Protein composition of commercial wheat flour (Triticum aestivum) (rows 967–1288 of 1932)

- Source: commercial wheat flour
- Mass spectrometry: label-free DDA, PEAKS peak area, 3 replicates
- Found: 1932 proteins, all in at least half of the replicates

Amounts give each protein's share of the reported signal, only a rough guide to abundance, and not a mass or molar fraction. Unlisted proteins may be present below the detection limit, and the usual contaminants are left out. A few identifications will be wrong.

Symbol	Protein	Share (ppm)	Detected in
LOC123145014	tripeptidyl-peptidase II	14	3/3
CFC21_083557	PCI domain-containing protein	14	3/3
CFC21_088154	Uncharacterized protein	14	3/3
CFC21_111986	Prolyl endopeptidase	14	3/3
CFC21_109000	60S ribosomal protein L32	14	3/3
CFC21_067065	3-dehydroquinate synthase	14	3/3
CFC21_059169	Calcium-dependent protein kinase	14	3/3
CFC21_111209	PA domain-containing protein	14	3/3
ADF6	Actin-depolymerizing factor 6	14	3/3
CFC21_083004	EF-hand domain-containing protein	14	3/3
CFC21_098042	Band 7 domain-containing protein	14	3/3
TRAES_3BF047600010CFD_c1	Protein ROOT HAIR DEFECTIVE 3 homolog	14	3/3
CFC21_097253	peptidylprolyl isomerase	14	2/3
CFC21_063210	Calcium-dependent protein kinase	14	3/3
CFC21_054409	Calreticulin	14	3/3
CFC21_094681	rRNA 2'-O-methyltransferase fibrillarin	14	3/3
CFC21_045107	Pectin acetylesterase	14	3/3
CFC21_102032	Dehydrogenase E1 component domain-containing protein	14	3/3
CFC21_079843	Endoplasmic reticulum vesicle transporter C-terminal domain-containing protein	14	3/3
CFC21_020107	Uncharacterized protein	14	3/3
CFC21_046192	pyruvate decarboxylase	14	3/3
CFC21_100374	Proteasome subunit beta	14	3/3
CFC21_062166	SHSP domain-containing protein	14	2/3
CFC21_103440	Uncharacterized protein	14	3/3
CAMPLR22A2D_LOCUS2320	PCI domain-containing protein	14	3/3
CFC21_057414	ATP synthase protein MI25	14	3/3
LOC123148956	Phosphosulfolactate synthase	14	3/3
CFC21_064468	Nucleobase-ascorbate transporter 3	14	3/3
CFC21_052215	RNA helicase	14	3/3
CFC21_044390	HP domain-containing protein	14	3/3
NAC019-3D	NAC transcription factor	13	3/3
CFC21_008540	Uncharacterized protein	13	3/3
CFC21_007983	Phosphoglycerate kinase	13	3/3
CFC21_050908	Ubiquitin-fold modifier-conjugating enzyme 1	13	3/3
CFC21_051749	Ketoreductase domain-containing protein	13	3/3
LOC123130924	Uncharacterized protein	13	3/3
CFC21_026456	Anamorsin homolog	13	3/3
CFC21_005980	arginine--tRNA ligase	13	3/3
CFC21_097558	Uncharacterized protein	13	3/3
CFC21_039691	beta-aspartyl-peptidase	13	3/3
hir4	Hypersensitive induced response protein 4	13	3/3
CFC21_056547	glutathione transferase	13	2/3
CFC21_008470	Uncharacterized protein	13	3/3
tsk1	SKP1-like protein	13	3/3
RPS29	Small ribosomal subunit protein uS14	13	3/3
LOC123064834	Aldehyde dehydrogenase domain-containing protein	13	3/3
CFC21_023807	DUF4149 domain-containing protein	13	3/3
A0A3B6LJD2	EF-hand domain-containing protein	13	2/3
CFC21_041095	Ribosomal protein eL8/eL30/eS12/Gadd45 domain-containing protein	13	3/3
CFC21_065495	Uncharacterized protein	13	3/3
CFC21_056132	PH domain-containing protein	13	3/3
CFC21_056430	Protein kinase domain-containing protein	13	3/3
CFC21_033766	Vesicle-fusing ATPase	13	3/3
CFC21_008882	26S proteasome non-ATPase regulatory subunit 5	13	3/3
CFC21_048796	C2 domain-containing protein	13	3/3
CFC21_038339	RING-type domain-containing protein	13	3/3
CFC21_074229	RNA helicase	13	3/3
CFC21_022414	Phospho-2-dehydro-3-deoxyheptonate aldolase	13	3/3
CFC21_078299	Alpha-mannosidase	13	3/3
CFC21_034561	NADH-cytochrome b5 reductase	13	3/3
CFC21_064542	Uncharacterized protein	13	3/3
CFC21_063883	Malate dehydrogenase	13	3/3
amy	UDP-arabinopyranose mutase	13	3/3
CFC21_045488	Bowman-Birk serine protease inhibitors family domain-containing protein	13	3/3
CFC21_056336	Lipoxygenase	13	3/3
CFC21_005557	Glutamate--cysteine ligase	12	3/3
CFC21_034458	Uncharacterized protein	12	3/3
CFC21_098980	Uncharacterized protein	12	3/3
CFC21_103753	Serine/threonine-protein phosphatase	12	3/3
CFC21_034409	galactinol--sucrose galactosyltransferase	12	3/3
CAMPLR22A2D_LOCUS2285	NADH dehydrogenase [ubiquinone] flavoprotein 1 mitochondrial	12	3/3
CFC21_074302	Phytocyanin domain-containing protein	12	3/3
CFC21_006617	Cytochrome b5 heme-binding domain-containing protein	12	3/3
CFC21_067868	Protein kinase domain-containing protein	12	3/3
CFC21_084500	5-oxoprolinase	12	3/3
LOC123058727	NADP-dependent oxidoreductase domain-containing protein	12	3/3
CFC21_073355	MBD domain-containing protein	12	2/3
CFC21_037018	Ribosomal protein	12	3/3
CFC21_064276	UBC core domain-containing protein	12	3/3
CFC21_034400	SHSP domain-containing protein	12	3/3
CFC21_097449	COP9 signalosome complex subunit 6	12	3/3
CFC21_100648	Cupin type-1 domain-containing protein	12	3/3
CFC21_051768	Oxysterol-binding protein	12	3/3
CFC21_060114	VOC domain-containing protein	12	3/3
CFC21_043024	Uricase	12	3/3
CFC21_073662	DM2 domain-containing protein	12	3/3
CFC21_072609	Enoyl reductase (ER) domain-containing protein	12	3/3
LOC123127922	tripeptidyl-peptidase II	12	3/3
CFC21_083822	Leucine-rich repeat-containing N-terminal plant-type domain-containing protein	12	3/3
CAMPLR22A2D_LOCUS3046	Thioredoxin domain-containing protein	12	3/3
CFC21_079891	MD-2-related lipid-recognition domain-containing protein	12	3/3
CFC21_097235	Enhancer of mRNA-decapping protein 4 WD40 repeat region domain-containing protein	12	3/3
CAMPLR22A2D_LOCUS3529	6 7-dimethyl-8-ribityllumazine synthase	12	3/3
A0A3B6RBH4	H(+)-transporting two-sector ATPase	12	3/3
P04726	Alpha/beta-gliadin clone PW1215	12	3/3
CFC21_053473	Phytanoyl-CoA dioxygenase	11	3/3
LOC123087593	Nascent polypeptide-associated complex subunit beta	11	3/3
CFC21_010854	Uncharacterized protein	11	3/3
CFC21_079561	X8 domain-containing protein	11	3/3
CFC21_036738	tRNA-binding domain-containing protein	11	3/3
LOC123138129	RRM domain-containing protein	11	3/3
CFC21_056606	Uncharacterized protein	11	3/3
CFC21_025600	methylmalonate-semialdehyde dehydrogenase (CoA acylating)	11	3/3
CFC21_103457	DJ-1/PfpI domain-containing protein	11	3/3
CFC21_007485	Bowman-Birk serine protease inhibitors family domain-containing protein	11	3/3
CFC21_064606	ATP citrate synthase	11	3/3
CFC21_074567	Pectin acetylesterase	11	3/3
CFC21_052925	Nucleoside diphosphate kinase	11	3/3
CFC21_053213	dihydrolipoyllysine-residue succinyltransferase	11	3/3
CFC21_068417	Phytocyanin domain-containing protein	11	3/3
CFC21_052259	Acyl carrier protein	11	3/3
CFC21_074367	Methylenetetrahydrofolate reductase	11	3/3
CFC21_098397	SMP domain-containing protein	11	3/3
CFC21_098693	Ent-kaurene oxidase	11	3/3
CFC21_015523	Xylose isomerase	11	3/3
CFC21_052000	Argininosuccinate lyase	11	3/3
CFC21_037382	Fe2OG dioxygenase domain-containing protein	11	3/3
CFC21_072717	RHOMBOID-like protein	11	3/3
CAMPLR22A2D_LOCUS5496	Uncharacterized protein	11	3/3
CFC21_106269	Clathrin light chain	11	3/3
CFC21_019799	Bifunctional inhibitor/plant lipid transfer protein/seed storage helical domain-containing protein	11	3/3
LOC123046929	Alpha-galactosidase	11	3/3
CFC21_019426	Uncharacterized protein	11	3/3
CFC21_035823	Uncharacterized protein	11	3/3
CFC21_099008	Glutaredoxin-dependent peroxiredoxin	11	3/3
CFC21_099904	U-box domain-containing protein	11	3/3
CFC21_004967	Uncharacterized protein	11	3/3
CFC21_099518	Fe2OG dioxygenase domain-containing protein	11	3/3
CFC21_068034	Cell differentiation protein rcd1	11	3/3
LOC123085793	EGF-like calcium-binding domain-containing protein	11	3/3
A0A3B6DFG8	NADP-dependent oxidoreductase domain-containing protein	11	3/3
LOC123069208	Malate dehydrogenase	11	3/3
CFC21_085744	STI1 domain-containing protein	11	2/3
CFC21_102792	Inosine/uridine-preferring nucleoside hydrolase domain-containing protein	11	3/3
CFC21_065889	phenylalanine--tRNA ligase	11	3/3
A0A3B5Y052	Knottin scorpion toxin-like domain-containing protein	10	2/3
CFC21_059903	Small nuclear ribonucleoprotein Sm D3	10	3/3
LOC123091491	WH1 domain-containing protein	10	3/3
A0A3B6B0H8	PCI domain-containing protein	10	3/3
CFC21_068273	Thioredoxin	10	3/3
CFC21_005558	acetylornithine transaminase	10	3/3
LOC123052944	Phospholipid/glycerol acyltransferase domain-containing protein	10	3/3
TRAES_3BF067800120CFD_c1	Uncharacterized protein	10	3/3
CFC21_049394	Small ubiquitin-related modifier	10	3/3
CFC21_083246	Aminopeptidase	10	3/3
CFC21_051082	SHSP domain-containing protein	10	3/3
LOC123054223	Uncharacterized protein	10	3/3
ATG3a	Autophagy-related protein 3	10	3/3
CFC21_021340	Lactoylglutathione lyase	10	3/3
CFC21_037619	Mitochondrial import receptor subunit TOM20	10	3/3
CFC21_080343	Phytocyanin domain-containing protein	10	3/3
CFC21_097540	Glycosyl hydrolase family 13 catalytic domain-containing protein	10	3/3
CFC21_019493	MPN domain-containing protein	10	3/3
LOC123065305	Vesicle transport v-SNARE N-terminal domain-containing protein	10	3/3
CFC21_112124	Non-specific lipid-transfer protein	9.9	3/3
LOC123105084	Uncharacterized protein	9.9	3/3
CFC21_036267	Lysosomal Pro-X carboxypeptidase	9.9	3/3
CFC21_076481	Golgin candidate 6	9.9	3/3
CFC21_074682	Nascent polypeptide-associated complex subunit alpha-like UBA domain-containing protein	9.8	3/3
CFC21_052026	DUF7906 domain-containing protein	9.8	3/3
CFC21_103468	Glyceraldehyde 3-phosphate dehydrogenase NAD(P) binding domain-containing protein	9.8	3/3
CFC21_051648	phosphoenolpyruvate carboxykinase (ATP)	9.8	3/3
CFC21_089265	Uncharacterized protein	9.8	2/3
LOC123044829	Chaperonin CPN60-2 mitochondrial	9.7	3/3
nad9	30 kDa subunit of complex I NADH dehydrogenase	9.7	3/3
CFC21_015588	4-alpha-glucanotransferase	9.7	3/3
CFC21_047698	Dehydrin	9.7	3/3
CFC21_098513	Large ribosomal subunit protein eL22	9.7	2/3
CFC21_063917	Thaumatin-like protein	9.7	2/3
CFC21_098228	RRM domain-containing protein	9.6	3/3
CFC21_084744	AB hydrolase-1 domain-containing protein	9.6	3/3
LOC123147896	RRM domain-containing protein	9.6	3/3
CFC21_099953	Bifunctional inhibitor/plant lipid transfer protein/seed storage helical domain-containing protein	9.6	3/3
CFC21_023613	Ketoreductase domain-containing protein	9.6	3/3
LOC123102859	Uncharacterized protein	9.6	3/3
CFC21_007003	peptide-methionine (S)-S-oxide reductase	9.5	3/3
CFC21_082604	FAD/NAD(P)-binding domain-containing protein	9.5	3/3
CFC21_033691	Bowman-Birk serine protease inhibitors family domain-containing protein	9.5	3/3
CAMPLR22A2D_LOCUS2870	Cytochrome b-c1 complex subunit Rieske mitochondrial	9.4	3/3
CFC21_108402	Pyruvate dehydrogenase E1 component subunit alpha	9.4	3/3
CFC21_093133	Geranylgeranyl pyrophosphate synthase	9.4	3/3
CFC21_042003	Phytocyanin domain-containing protein	9.4	3/3
CFC21_071366	cysteine desulfurase	9.4	3/3
LOC123152149	Methionine aminopeptidase 2	9.4	3/3
CFC21_064202	Knottin scorpion toxin-like domain-containing protein	9.4	3/3
CFC21_051933	S1 motif domain-containing protein	9.4	3/3
CFC21_106408	Sucrose:fructan 6-fructosyltransferase	9.3	3/3
LOC123102638	Metalloenzyme domain-containing protein	9.3	3/3
CFC21_082870	Clp R domain-containing protein	9.3	2/3
A0A3B5Y345	Aminotransferase class I/classII domain-containing protein	9.2	3/3
CAMPLR22A2D_LOCUS5853	Late embryogenesis abundant protein LEA-2 subgroup domain-containing protein	9.2	3/3
CFC21_057358	Uncharacterized protein	9.2	3/3
CFC21_082735	MPN domain-containing protein	9.2	3/3
CFC21_081957	GST C-terminal domain-containing protein	9.2	3/3
CFC21_074566	DUF7906 domain-containing protein	9.2	3/3
CFC21_010696	AIG1-type G domain-containing protein	9.2	3/3
LOC100682413	Pyruvate dehydrogenase E1 component subunit alpha	9.1	3/3
LOC123152375	Uncharacterized protein	9.1	3/3
LOC123189210	COP9 signalosome complex subunit 8	9.1	3/3
CFC21_052478	UDP-arabinopyranose mutase	9.1	3/3
CFC21_104832	DUF1618 domain-containing protein	9.1	3/3
LOC123105716	DUF7906 domain-containing protein	9.1	3/3
CFC21_016837	MD-2-related lipid-recognition domain-containing protein	9.1	3/3
CFC21_103203	Succinate dehydrogenase [ubiquinone] iron-sulfur subunit mitochondrial	9.1	3/3
CFC21_039332	RuvB-like helicase	9	3/3
CFC21_109822	UBC core domain-containing protein	9	2/3
CFC21_017650	Plant intracellular Ras-group-related LRR protein 3	9	3/3
CFC21_084182	Thioredoxin reductase	8.9	3/3
LOC123050359	Inositol-tetrakisphosphate 1-kinase	8.9	3/3
AGA.7	Glucose-1-phosphate adenylyltransferase large subunit, chloroplastic/amyloplastic	8.9	2/3
LOC123079896	Peroxin-7	8.9	3/3
CFC21_083380	Vacuolar protein sorting-associated protein 29	8.9	3/3
A0A3B5Y4E5	Phosphotransferase	8.8	3/3
CAMPLR22A2D_LOCUS2447	ubiquitinyl hydrolase 1	8.8	3/3
LOC123103210	E1 ubiquitin-activating enzyme	8.8	3/3
LOC123180114	Uncharacterized protein	8.8	3/3
CFC21_034768	AAA+ ATPase domain-containing protein	8.8	3/3
CFC21_036644	EF-hand domain-containing protein	8.8	3/3
CFC21_005655	RRM domain-containing protein	8.8	3/3
A0A3B5ZV97	PX domain-containing protein	8.7	3/3
CFC21_070397	Prefoldin subunit 3	8.7	3/3
CFC21_047164	Ubiquitin carboxyl-terminal hydrolase	8.7	2/3
CFC21_035031	Transcription factor Pur-alpha 1	8.7	3/3
CFC21_098813	DNA/RNA-binding protein Alba-like domain-containing protein	8.7	3/3
CFC21_035328	Carbamoyl phosphate synthase arginine-specific large chain, chloroplastic	8.7	3/3
CFC21_015525	Ankyrin repeat protein	8.6	3/3
CFC21_046238	Uncharacterized protein	8.6	3/3
MBF1	Multiprotein bridging factor 1	8.6	3/3
G3BP	RNA-binding Ras-GAP SH3 binding protein	8.5	3/3
LOC123129124	ABC transporter domain-containing protein	8.5	3/3
CFC21_054990	Succinate dehydrogenase subunit 5 mitochondrial	8.5	3/3
CFC21_097877	Ultraviolet-B receptor UVR8	8.5	3/3
CFC21_029348	GTP-binding protein SAR1A	8.4	3/3
CFC21_084218	60S ribosomal protein L31	8.4	3/3
LOC123102925	HECT-type E3 ubiquitin transferase	8.4	3/3
LOC123139392	Enhancer of mRNA-decapping protein 4 WD40 repeat region domain-containing protein	8.4	3/3
ha1	Plasma membrane ATPase	8.3	3/3
CFC21_008132	NADH dehydrogenase [ubiquinone] flavoprotein 2 mitochondrial	8.3	3/3
CFC21_095588	T-complex protein 1 subunit alpha	8.3	3/3
CFC21_056056	Histidine-containing phosphotransfer protein	8.3	3/3
LOC123181362	Cytochrome P450	8.3	3/3
CFC21_052455	CCT-theta	8.3	3/3
LOC123052367	Serine hydroxymethyltransferase	8.3	3/3
CFC21_024328	La protein 1	8.3	3/3
CFC21_087251	X8 domain-containing protein	8.3	3/3
CFC21_037592	Acyl-[acyl-carrier-protein] desaturase	8.2	3/3
CFC21_011987	AMP deaminase	8.2	3/3
CFC21_064337	K Homology domain-containing protein	8.2	3/3
CFC21_050192	Uridine 5'-monophosphate synthase	8.2	3/3
CFC21_037892	MGS-like domain-containing protein	8.2	3/3
LOC123070878	V-type proton ATPase subunit C	8.2	3/3
CFC21_082471	DNA damage-binding protein 1	8.2	3/3
CFC21_033252	Uncharacterized protein	8.1	3/3
CFC21_068399	RRM domain-containing protein	8.1	3/3
CFC21_098605	Aspartate aminotransferase	8.1	3/3
CFC21_098189	Succinate dehydrogenase [ubiquinone] iron-sulfur subunit mitochondrial	8.1	3/3
CFC21_024389	Isocitrate lyase	8.1	3/3
LOC123059761	Heat shock 70 kDa protein mitochondrial	8.1	3/3
CFC21_078927	Thioredoxin-like fold domain-containing protein	8	3/3
CFC21_098290	Uncharacterized protein	8	3/3
CFC21_079177	Signal peptidase complex subunit 3	8	3/3
CFC21_031167	HMG box domain-containing protein	7.9	3/3
CFC21_066037	Peptidyl-prolyl cis-trans isomerase	7.9	3/3
LOC123104205	Proton pump-interactor 1	7.9	3/3
CFC21_052311	K Homology domain-containing protein	7.9	3/3
VDAC1	Mitochondrial outer membrane porin	7.9	3/3
CFC21_062811	Phytocyanin domain-containing protein	7.9	3/3
CFC21_104836	Uncharacterized protein	7.8	3/3
LOC123155944	Tr-type G domain-containing protein	7.8	3/3
LOC123183423	RNA helicase	7.8	3/3
CFC21_015811	Xylulose kinase	7.8	3/3
CFC21_015493	Stress-related protein	7.8	3/3
CFC21_089519	serine--tRNA ligase	7.7	3/3
CFC21_018180	3-hydroxyacyl-[acyl-carrier-protein] dehydratase	7.7	3/3
CFC21_052242	Band 7 domain-containing protein	7.7	3/3
CFC21_016812	t-SNARE coiled-coil homology domain-containing protein	7.7	2/3
CFC21_051839	GST N-terminal domain-containing protein	7.7	3/3
CFC21_092553	60S ribosomal protein L6	7.7	2/3
CFC21_083036	Glycine cleavage system H protein	7.7	2/3
CFC21_109242	Defective in cullin neddylation protein	7.6	3/3
CFC21_045719	Uncharacterized protein	7.6	3/3
LOC123087114	Protein CASP	7.6	2/3
LOC123095871	Protein CASP	7.6	2/3
A0A3B6ETJ2	DUF255 domain-containing protein	7.6	3/3
CFC21_097823	Vesicle-associated membrane protein 727	7.6	3/3
LOC123104460	ATPase	7.5	3/3
CFC21_068051	Dehydrin	7.5	2/3
CFC21_046509	O-methyltransferase domain-containing protein	7.5	3/3
CFC21_034957	Negatively light-regulated protein	7.5	3/3
CFC21_051736	SHSP domain-containing protein	7.5	3/3
CFC21_053971	CBS domain-containing protein	7.5	3/3
PFK	ATP-dependent 6-phosphofructokinase	7.5	3/3
CAMPLR22A2D_LOCUS2816	Uncharacterized protein	7.5	2/3
CFC21_013492	glutamate--tRNA ligase	7.5	2/3
CFC21_008604	Glutamate--tRNA ligase	7.5	2/3
LOC123065933	glutamate--tRNA ligase	7.5	2/3
CFC21_100091	Glutaredoxin domain-containing protein	7.4	3/3
CFC21_072000	Glucose-6-phosphate isomerase	7.4	3/3
CFC21_026214	Bifunctional inhibitor/plant lipid transfer protein/seed storage helical domain-containing protein	7.4	3/3
LOC123101993	Alpha-galactosidase	7.4	3/3
A0A3B5Y2F8	Uncharacterized protein	7.4	2/3
CFC21_077936	Protein transport protein SEC23	7.4	3/3
CFC21_097460	Histidine kinase/HSP90-like ATPase domain-containing protein	7.4	3/3
CFC21_055252	Uncharacterized protein	7.4	3/3
CFC21_015339	chitinase	7.4	2/3
CFC21_026196	Diacylglycerol kinase	7.4	3/3
CFC21_036157	NADH:ubiquinone oxidoreductase-like 20kDa subunit domain-containing protein	7.3	3/3
CFC21_080624	GRAM domain-containing protein	7.3	3/3
CFC21_054406	Tr-type G domain-containing protein	7.3	3/3
CFC21_068541	Peptidase M1 leukotriene A4 hydrolase/aminopeptidase C-terminal domain-containing protein	7.3	3/3
CFC21_036830	C3H1-type domain-containing protein	7.2	3/3
CFC21_043779	2-hydroxyacyl-CoA lyase	7.2	3/3
CFC21_049622	Ketoreductase domain-containing protein	7.2	3/3
CFC21_098235	RRM domain-containing protein	7.2	3/3
LOC123080954	HP domain-containing protein	7.2	3/3
CFC21_087920	Cytochrome P450	7.2	2/3
LOC123072397	Phosphotransferase	7.2	3/3
CFC21_012240	Peptidase A1 domain-containing protein	7.2	3/3
CFC21_049024	Fructose-bisphosphate aldolase	7.1	2/3
CFC21_089091	Aldehyde dehydrogenase domain-containing protein	7.1	2/3
CFC21_053013	Aldehyde dehydrogenase domain-containing protein	7.1	2/3
CFC21_019567	4-hydroxy-tetrahydrodipicolinate synthase	7.1	3/3